MT-CO2 Cytochrome c oxidase subunit 2 in Oryctolagus cuniculus

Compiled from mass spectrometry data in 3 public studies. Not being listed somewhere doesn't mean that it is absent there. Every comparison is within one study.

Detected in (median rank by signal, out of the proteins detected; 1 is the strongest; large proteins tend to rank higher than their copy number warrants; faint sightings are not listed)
  heart left ventricle — no. 180 of 4300 (1 study)
  liver (Oryctolagus cuniculus with Rabbit haemorrhagic disease virus) — no. 600 of 1200 (1 study)
  adipose-derived mesenchymal stem cells — no. 980 of 1800 (1 study)